B4GALNT4, N-acetyl-beta-glucosaminyl-glycoprotein 4-beta-N-acetylgalactosaminyltransferase 1, Homo sapiens

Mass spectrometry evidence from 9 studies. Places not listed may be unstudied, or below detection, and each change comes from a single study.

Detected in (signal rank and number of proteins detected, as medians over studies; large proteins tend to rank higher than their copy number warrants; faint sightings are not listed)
- choroid plexus organoids; rank 4300 of 6300 (1 study)
- iPSC-derived neural cells; rank 5400 of 8300 (1 study)
- KCNR cells; rank 6000 of 8700 (1 study)
- Mast97 cells; rank 6100 of 8700 (1 study)

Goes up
- 10-week cortical organoids differentiated from human induced pluripotent stem cells vs human induced pluripotent stem cells (UCLiOO017-A-1 line) | cortical organoids (IDMA medium) vs undifferentiated iPSCs | quantified only in IDMA organoid (n=3)
- human hiPSC-derived Ngn2-induced neurons vs human hiPSCs | Ngn2-induced neurons (18 days) vs hiPSCs | 3.9× (n=2)
- early-stage non-small cell lung cancer tumours | large cell neuroendocrine carcinoma vs adenocarcinoma | 2.6× (n=10)
- human ReNcell neural stem cells differentiated into neurons | day 8 vs day 0 of neuronal induction, 2D culture | 1.6× (n=2)
- human ReNcell neural stem cells differentiated into neurons | day 18 vs day 0 of neuronal induction, 2D culture | 2× (n=2)

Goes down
- H9 human embryonic stem cells differentiating into induced neurons by NGN2 induction | day 2 vs day 0 of neuronal differentiation | 1.5× (n=2)
- H9 human embryonic stem cells differentiating into induced neurons by NGN2 induction | day 4 vs day 0 of neuronal differentiation | 1.6× (n=2)
- H9 human embryonic stem cells differentiating into induced neurons by NGN2 induction | day 6 vs day 0 of neuronal differentiation | 1.3× (n=2)
- H9 human embryonic stem cells differentiating into induced neurons by NGN2 induction | day 8 vs day 0 of neuronal differentiation | 1.5× (n=2)

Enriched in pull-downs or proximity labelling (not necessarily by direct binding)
- StcE E447D mucin pull-downs from human SK-BR-3 breast cancer cell lysate vs human SK-BR-3 breast cancer cell lysate | StcE E447D pull-down vs unenriched lysate | 420× (n=3)